ECR1 – NEDD8-activating enzyme E1 catalytic subunit, Arabidopsis thaliana

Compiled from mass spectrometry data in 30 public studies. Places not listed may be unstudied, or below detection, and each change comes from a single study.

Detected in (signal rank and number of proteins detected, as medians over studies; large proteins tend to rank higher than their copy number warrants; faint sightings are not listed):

• cell suspension culture; rank 1300 of 4800 (1 study)
• whole plant; rank 1500 of 4900 (3 studies, 1200 to 6700)
• root; rank 1700 of 5700 (6 studies, 700 to 2400)
• cultured cells; rank 1500 of 3500 (3 studies, 710 to 1700)
• seedling; rank 2000 of 4900 (11 studies, middle half 1600 to 2100)
• mature pollen; rank 1800 of 3700 (1 study)
• shoot; rank 2300 of 6000 (3 studies, 1000 to 2300)
• seed; rank 2900 of 7800 (1 study)
• leaf epidermis (Arabidopsis thaliana with Fusarium graminearum); rank 2000 of 3600 (1 study)

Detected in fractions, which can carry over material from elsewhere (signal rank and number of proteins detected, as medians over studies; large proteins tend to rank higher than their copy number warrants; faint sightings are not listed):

• cell suspension culture, soluble fraction; rank 980 of 6000 (1 study)
• seed, polysomes; rank 1100 of 6400 (1 study)
• hypocotyl, cytosol; rank 760 of 2900 (1 study)
• seed, monosomes; rank 1100 of 5900 (1 study)

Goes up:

• imbibed (48 h) vs freshly harvested seeds, polysomal fraction — seeds of Arabidopsis thaliana accession Col-0 — 7.7x (n=3)
• var1-1 mutant vs wild type, under cold stress at 12 °C — whole Arabidopsis thaliana plants — 3.5x (n=3)

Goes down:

• phosphate vs phosphate-starved — Arabidopsis thaliana suspension cell cultures — 1.5x (n=4)